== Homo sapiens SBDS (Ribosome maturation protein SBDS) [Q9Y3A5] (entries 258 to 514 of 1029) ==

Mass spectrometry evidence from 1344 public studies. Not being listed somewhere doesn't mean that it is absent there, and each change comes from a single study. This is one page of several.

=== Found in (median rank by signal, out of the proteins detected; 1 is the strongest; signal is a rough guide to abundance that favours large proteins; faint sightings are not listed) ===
patient-derived tumoroids  no. 1100 of 6600 (1 study)
COR-L24 cells  no. 1300 of 8500 (1 study)
SU.86.86 cells  no. 1200 of 7900 (1 study)
meibomian gland carcinoma cells  no. 860 of 3800 (1 study)
pancreatic neuroendocrine neoplasm  no. 1200 of 7000 (1 study)
WaGa cells (Homo sapiens with Merkel cell polyomavirus)  no. 920 of 4200 (1 study)
urothelial cells  no. 1200 of 7500 (1 study)
MIA PaCa-2 cells  no. 1000 of 5100 (11 studies, middle half 800 to 1200)
MCF7-TR cells  no. 800 of 3100 (1 study)
ECRF24 cells  no. 830 of 3300 (1 study)
HT-29 cells  no. 1200 of 7100 (6 studies, 840 to 1400)
sperm  no. 1000 of 5000 (5 studies, 580 to 1300)
colon  no. 950 of 4300 (9 studies, middle half 720 to 1200)
Caki-1 cells  no. 840 of 3400 (1 study)
JHOC-5 cells  no. 1200 of 6900 (2 studies, 1000 to 1400)
HD-MB03 cells  no. 950 of 4300 (2 studies, 830 to 1100)
A549 cells (Homo sapiens with Simian adenovirus Y25 with Severe acute respiratory syndrome coronavirus 2)  no. 1200 of 6400 (1 study)
Huh1 cells  no. 1100 of 5900 (2 studies, 1000 to 1200)
coronary artery  no. 430 of 880 (1 study)
iPSC-derived neural cells  no. 1300 of 8300 (1 study)
ACHN cells  no. 860 of 3400 (1 study)
glioblastoma  no. 860 of 3400 (8 studies, middle half 730 to 1400)
RPE1 cells  no. 910 of 3800 (4 studies, 330 to 1600)
A431/CCKBR cells  no. 870 of 3500 (1 study)
carotid atherosclerotic plaque  no. 810 of 3000 (2 studies, 720 to 900)
H441 cells  no. 1300 of 7600 (3 studies, 840 to 1700)
gastric tumor tissue  no. 570 of 1500 (1 study)
HFFF-TERT fibroblasts (Homo sapiens with Human betaherpesvirus 5)  no. 1200 of 7000 (2 studies, 1100 to 1400)
keratinocytes  no. 950 of 4100 (6 studies, 710 to 1200)
lung microvascular endothelial cells  no. 1000 of 4600 (1 study)
pancreatic stellate cells  no. 760 of 2600 (2 studies, 200 to 1300)
SNU-387 cells  no. 1200 of 6300 (2 studies, 940 to 1400)
cultured cancer cells  no. 1400 of 8300 (1 study)
iris  no. 790 of 2800 (1 study)
adrenal gland  no. 1200 of 6300 (3 studies, 1100 to 2400)
testis  no. 1100 of 5700 (1 study)
MRC-5 cells  no. 1000 of 4700 (2 studies, 990 to 1100)
A549 cells (Homo sapiens with Influenza A virus)  no. 1300 of 7100 (4 studies, 850 to 1500)
NCI-H838 cells  no. 840 of 3100 (1 study)
LNCaP AI cells  no. 1200 of 6700 (1 study)
PSN1 cells  no. 1400 of 8900 (1 study)
pleura  no. 1100 of 5500 (1 study)
SK-N-BE(2) cells  no. 1200 of 6600 (2 studies, 740 to 1700)
white matter  no. 840 of 3100 (4 studies, 440 to 1600)
T-REx-293 cells  no. 1300 of 7100 (2 studies, 930 to 1600)
H226 cells  no. 850 of 3100 (1 study)
RCC4 cells  no. 1200 of 6300 (1 study)
renal proximal tubular epithelial cells (Homo sapiens with BK polyomavirus)  no. 1300 of 7500 (1 study)
NCH82 cells  no. 780 of 2600 (1 study)
microglia  no. 1300 of 7200 (1 study)
GP2d cells  no. 1200 of 6200 (1 study)
VCaP cells  no. 1200 of 6300 (2 studies, 1100 to 1300)
NCI-H23 cells  no. 1100 of 5400 (2 studies, 830 to 1400)
BT-474 cells  no. 1200 of 5800 (4 studies, 860 to 1500)
LS1034 cells  no. 1400 of 7900 (1 study)
Calu-3 cells  no. 1300 of 7400 (2 studies, 1100 to 1600)
DLD-1 cells  no. 1000 of 4200 (8 studies, middle half 860 to 1200)
intestinal epithelial cell monolayers  no. 1100 of 5500 (1 study)
BE(2)-C cells  no. 1100 of 5400 (2 studies, 890 to 1400)
HPDE cells  no. 780 of 2500 (1 study)
NCI-H660 cells  no. 1500 of 9500 (1 study)
naive T cells  no. 1100 of 5400 (1 study)
LN-229 cells  no. 690 of 2000 (2 studies, 300 to 1100)
Purkinje cells  no. 910 of 3400 (1 study)
glomeruli  no. 980 of 4000 (2 studies, 950 to 1000)
bladder cancer cell lines  no. 1100 of 4900 (1 study)
iPSC-derived cardioids  no. 1100 of 4600 (1 study)
Huh7 cells  no. 1300 of 7300 (10 studies, middle half 930 to 1900)
liver sinusoidal endothelial cells  no. 1300 of 6800 (1 study)
liver metastasis  no. 1300 of 7000 (1 study)
NALM-6 cells  no. 1400 of 8100 (1 study)
SK-MEL-2 cells  no. 1300 of 6600 (1 study)
Kasumi-1 cells  no. 1100 of 4500 (3 studies, 950 to 2200)
skeletal muscle  no. 770 of 2400 (13 studies, middle half 650 to 840)
22Rv1 cells  no. 1100 of 5200 (7 studies, 430 to 2300)
left ventricle myocardium  no. 830 of 2700 (2 studies, 800 to 860)
trigeminal ganglion  no. 760 of 2300 (1 study)
HaCaT cells  no. 1000 of 3900 (7 studies, 540 to 1400)
heart  no. 1000 of 4200 (3 studies, 730 to 1600)
bone marrow mesenchymal stromal cells  no. 1100 of 4800 (2 studies, 870 to 1400)
OCI cells  no. 860 of 2900 (1 study)
thyroid gland  no. 1000 of 4000 (3 studies, 840 to 1500)
cultured adipocytes  no. 1200 of 6000 (1 study)
HEK293A cells  no. 1100 of 4400 (1 study)
subcutaneous adipose tissue  no. 900 of 3100 (4 studies, 220 to 1400)
HEK293 Flp-In cells  no. 1500 of 8400 (1 study)
MCF10A cells  no. 1100 of 4500 (10 studies, middle half 1000 to 1200)
retinal pigment epithelium  no. 1400 of 7100 (1 study)
renal proximal tubular epithelial cells  no. 1400 of 7500 (1 study)
JeKo-1 cells  no. 1200 of 5500 (1 study)
dermal microvascular endothelial cells  no. 1300 of 6700 (2 studies, 1000 to 1600)
A549-ACE2 cells  no. 1200 of 5700 (3 studies, 1000 to 1800)
CHLA-266 cells  no. 850 of 2700 (1 study)
neural progenitor cells  no. 1200 of 5700 (5 studies, 760 to 2900)
cholangiocytes  no. 1400 of 7500 (1 study)
BT-549 cells  no. 1300 of 5900 (4 studies, 970 to 2000)
LN-18 cells  no. 780 of 2300 (1 study)
neuroblastoma cells  no. 1000 of 3800 (1 study)
A549-ACE2 cells (Homo sapiens with Severe acute respiratory syndrome coronavirus 2)  no. 1200 of 5700 (3 studies, 940 to 1900)
SQ20B cells  no. 940 of 3200 (1 study)
A1847 cells  no. 1100 of 4400 (1 study)
HepAD38 cells  no. 1100 of 4400 (1 study)
synovial fibroblasts  no. 1100 of 4100 (2 studies, 880 to 1200)
gastric tumor tissue immune cells  no. 670 of 1600 (1 study)
ovarian carcinoma  no. 1100 of 4400 (1 study)
NCI-H1650 cells  no. 960 of 3300 (1 study)
pancreatic tumor  no. 1200 of 5100 (4 studies, 910 to 1800)
MDA-MB-468 cells  no. 1200 of 5600 (5 studies, 880 to 1600)
myotubes  no. 840 of 2500 (3 studies, 500 to 970)
iPSC-derived midbrain progenitor cells  no. 1400 of 6700 (1 study)
prefrontal cortex  no. 1200 of 5100 (2 studies, 910 to 1500)
A549 cells  no. 1300 of 6200 (30 studies, middle half 1000 to 1500)
PC-3 and PC-3M cells  no. 860 of 2600 (1 study)
urinary bladder  no. 1100 of 4600 (1 study)
memory T cells  no. 1200 of 5500 (1 study)
RPTEC/TERT1 cells  no. 970 of 3300 (2 studies, 910 to 1000)
MDA-MB-415 cells  no. 1100 of 4000 (1 study)
SK-HEP-1 cells  no. 1000 of 3600 (1 study)
induced neurons  no. 1400 of 6700 (4 studies, 470 to 1600)
enteroids  no. 1300 of 6300 (1 study)
MelJuSo cells  no. 1200 of 5000 (2 studies, 1100 to 1300)
epithelial cells  no. 910 of 2900 (1 study)
epidermal keratinocytes  no. 860 of 2600 (2 studies, 770 to 950)
adipocytes  no. 1000 of 3700 (2 studies, 540 to 1500)
NP/inner annulus fibrosus  no. 540 of 990 (1 study)
CFPAC-1 cells  no. 800 of 2200 (2 studies, 740 to 850)
glomerulus  no. 730 of 1800 (5 studies, 570 to 1000)
hTERT-BJ-5ta fibroblasts  no. 820 of 2300 (1 study)
liver spheroids  no. 1300 of 5900 (1 study)
transplanted colon organoids  no. 1200 of 4700 (1 study)
substantia nigra  no. 1200 of 4800 (3 studies, 870 to 1800)
embryoid bodies  no. 1500 of 7200 (1 study)
HFF-1 cells (Homo sapiens with Human betaherpesvirus 5)  no. 1200 of 5100 (1 study)
neural stem cells  no. 1600 of 8400 (2 studies, 990 to 2200)
umbilical vein endothelial cells  no. 1100 of 4100 (6 studies, 680 to 1400)
HCT116 cells  no. 1300 of 5400 (32 studies, middle half 1100 to 1600)
type 2 skeletal muscle fibers  no. 760 of 1900 (1 study)
head and neck squamous cell carcinoma tumor  no. 1700 of 9200 (1 study)
HepG2 cells  no. 1300 of 5800 (21 studies, middle half 1100 to 1600)
iPSC-derived astrocytes  no. 1400 of 6800 (4 studies, 1200 to 1900)
T24 cells  no. 1200 of 4400 (4 studies, 620 to 1400)
MNT-1 cells  no. 1300 of 5800 (2 studies, 780 to 1900)
SH-SY5Y cells  no. 1500 of 7500 (13 studies, middle half 1300 to 1700)
H1688 cells  no. 810 of 2200 (1 study)
THP-1 macrophages (Homo sapiens with Vaccinia virus)  no. 1500 of 7200 (1 study)
HFF-1 cells (Homo sapiens with Monkeypox virus)  no. 960 of 3000 (1 study)
K029A cells  no. 1400 of 6600 (1 study)
ovarian tumor  no. 1500 of 7300 (3 studies, 1000 to 1800)
chronic lymphocytic leukemia cells  no. 1100 of 3600 (2 studies, 550 to 1600)
TEX cells  no. 1400 of 6800 (1 study)
SK-N-BE(2) cells (Homo sapiens with Human alphaherpesvirus 3)  no. 1300 of 5600 (1 study)
coronary artery endothelial cells  no. 1100 of 3900 (4 studies, 980 to 1200)
glioblastoma stem cells  no. 1000 of 3400 (1 study)
olfactory mucosa  no. 1000 of 3300 (1 study)
primary hepatocytes  no. 1200 of 4900 (3 studies, 1200 to 1400)
fibroblasts (Homo sapiens with Human betaherpesvirus 5)  no. 1500 of 6900 (1 study)
lentoid bodies  no. 1600 of 8700 (1 study)
cytotrophoblast progenitor cells  no. 950 of 2900 (1 study)
cerebral cortex  no. 1300 of 5500 (5 studies, 1200 to 2000)
MO3.13 cells  no. 730 of 1700 (3 studies, 600 to 850)
MCF7 cells  no. 1200 of 4800 (28 studies, middle half 920 to 1400)
NT2-D1 cells  no. 1200 of 4800 (1 study)
skin-derived mast cells  no. 1100 of 4100 (1 study)
ReN-derived astrocytes  no. 860 of 2300 (1 study)
HCCLM3 cells  no. 1400 of 5800 (1 study)
colorectal tumor  no. 1100 of 4000 (5 studies, 750 to 1400)
tumor interstitial fluid  no. 850 of 2200 (1 study)
WM-266-4 cells  no. 890 of 2500 (1 study)
JSQ-3 cells  no. 1000 of 3300 (1 study)
colorectal adenoma  no. 1300 of 5200 (2 studies, 1200 to 1400)
lung  no. 1100 of 4000 (8 studies, middle half 980 to 1300)
U937 cells  no. 1300 of 5400 (6 studies, 770 to 1800)
B cells  no. 1300 of 4900 (2 studies, 540 to 2000)
A549 cells (Homo sapiens with Severe acute respiratory syndrome coronavirus 2)  no. 1100 of 4100 (4 studies, 620 to 1800)
meninges  no. 950 of 2800 (2 studies, 920 to 980)
heart left ventricle  no. 1200 of 4300 (4 studies, 670 to 1800)
right ventricle myocardium  no. 930 of 2600 (1 study)
ileum  no. 1100 of 3500 (1 study)
brain  no. 1300 of 4900 (4 studies, 830 to 1500)
stratum corneum  no. 1100 of 3500 (1 study)
SKOV3-IP1 cells  no. 1500 of 6300 (1 study)
pancreatic β-like cell spheroids  no. 890 of 2400 (1 study)
MKL-1 cells (Homo sapiens with Merkel cell polyomavirus)  no. 1200 of 3900 (1 study)
hepatic stellate cells  no. 1500 of 6400 (1 study)
soleus muscle  no. 1300 of 4700 (2 studies, 490 to 2000)
NUGC cells  no. 870 of 2200 (1 study)
meningioma  no. 860 of 2100 (1 study)
HFE145 cells  no. 900 of 2400 (1 study)
astrocytes  no. 1200 of 4000 (3 studies, 850 to 1400)
MKN45 cells  no. 920 of 2400 (1 study)
kidney tubules  no. 1300 of 5000 (1 study)
UPMD2 cells  no. 1000 of 3200 (1 study)
metastatic pancreatic ductal adenocarcinoma tumor  no. 1600 of 7000 (1 study)
brown adipocytes  no. 1000 of 3100 (1 study)
prostate cancer cells  no. 1600 of 7100 (3 studies, 590 to 2200)
pancreas  no. 1300 of 4500 (5 studies, 1200 to 1900)
Tig120 fibroblasts  no. 1100 of 3500 (1 study)
UM-UC-3 cells  no. 1200 of 4100 (2 studies, 720 to 1700)
left ventricle  no. 1300 of 5000 (5 studies, 840 to 1400)
cortical plate  no. 960 of 2600 (1 study)
articular chondrocytes  no. 1600 of 7200 (1 study)
BJ fibroblasts  no. 950 of 2500 (1 study)
Hep3B2.1-7 cells  no. 1500 of 6600 (1 study)
skin  no. 1100 of 3400 (10 studies, middle half 960 to 1300)
pancreatic islets  no. 1300 of 4700 (3 studies, 830 to 1400)
iPSC-derived midbrain dopaminergic neurons  no. 1600 of 6800 (2 studies, 1300 to 1800)
intestinal organoid monolayers (Homo sapiens with microbial community)  no. 1500 of 6300 (1 study)
valve interstitial cells  no. 1700 of 7600 (1 study)
hepatic progenitor cells  no. 1100 of 3400 (1 study)
fibroblastic foci  no. 860 of 2000 (2 studies, 840 to 880)
prostate cancer organoids  no. 1600 of 7100 (1 study)
Ramos cells  no. 1300 of 4500 (5 studies, 1100 to 1900)
HGEK-16 gingival keratinocytes (Homo sapiens with Aggregatibacter actinomycetemcomitans)  no. 1100 of 3300 (1 study)
adipose tissue mast cells  no. 1100 of 3000 (1 study)
iPSC-derived neurons  no. 1600 of 6800 (6 studies, 640 to 2700)
Capan-2 cells  no. 950 of 2400 (3 studies, 920 to 1300)
coronary artery smooth muscle cells  no. 1200 of 3600 (2 studies, 920 to 1400)
internal thoracic artery endothelial cells  no. 1100 of 3000 (1 study)
451Lu cells  no. 1200 of 4000 (1 study)
QH cells  no. 1200 of 3500 (1 study)
HL-60 cells  no. 1400 of 5400 (5 studies, 1000 to 2400)
H4 cells  no. 1400 of 5100 (1 study)
jejunal mucosa  no. 1600 of 6400 (1 study)
iPSC-derived myoblasts  no. 1500 of 5700 (1 study)
paraganglioma  no. 1200 of 3500 (1 study)
THP-1 macrophages  no. 1400 of 4800 (8 studies, middle half 1300 to 1800)
ERα-CALUX cells  no. 1400 of 4700 (1 study)
giant cell tumor of bone cells  no. 1700 of 7000 (1 study)
AMO-1 cells  no. 1200 of 3900 (2 studies, 630 to 1900)
monocytes (Homo sapiens with Zika virus)  no. 1100 of 2800 (1 study)
jejunal enteroids  no. 1600 of 6700 (1 study)
HGEK-16 gingival keratinocytes (Homo sapiens with Aggregatibacter aphrophilus)  no. 1100 of 3300 (1 study)
trophectoderm stem cells  no. 1100 of 3000 (1 study)
H1975 cells  no. 1100 of 3000 (1 study)
SW48 cells  no. 1200 of 3400 (1 study)
HGEK-16 gingival keratinocytes  no. 1100 of 3100 (1 study)
T2 cells  no. 1400 of 4700 (1 study)
hippocampal graft (Homo sapiens with Mus musculus)  no. 1800 of 7600 (1 study)
kidney cortex  no. 1400 of 4600 (2 studies, 1300 to 1500)
HCC1937 cells  no. 1300 of 4100 (1 study)
HGEK-16 gingival keratinocytes (Homo sapiens with Aggregatibacter aphrophilus with Aggregatibacter actinomycetemcomitans)  no. 1200 of 3300 (1 study)
OVCAR-8 cells  no. 1600 of 6000 (3 studies, 1100 to 2000)
B-ALL cells  no. 860 of 1800 (1 study)
astrocytes (Homo sapiens with Severe acute respiratory syndrome coronavirus 2)  no. 1500 of 5600 (1 study)
CA1 region of hippocampus  no. 1500 of 5300 (1 study)
Ewing sarcoma xenograft tumors (Homo sapiens with Mus musculus)  no. 1500 of 5600 (1 study)
A549 cells (Homo sapiens with Human adenovirus C serotype 5)  no. 1500 of 5600 (1 study)
SCC-25 cells  no. 1200 of 3300 (1 study)
KG-1 cells  no. 1600 of 6000 (1 study)
colon organoids  no. 1200 of 3300 (3 studies, 1000 to 1300)
DKFZ-BT40 cells  no. 1600 of 5600 (1 study)
LP-1 cells  no. 1900 of 8100 (1 study)
jejunal enterocytes  no. 1600 of 6200 (1 study)
Caki-2 cells  no. 1200 of 3300 (1 study)
pancreatic duct-like organoids  no. 1500 of 5200 (2 studies, 1200 to 1800)
hippocampus  no. 1400 of 4100 (4 studies, 730 to 1600)
HepaRG cells  no. 990 of 2200 (3 studies, 810 to 1000)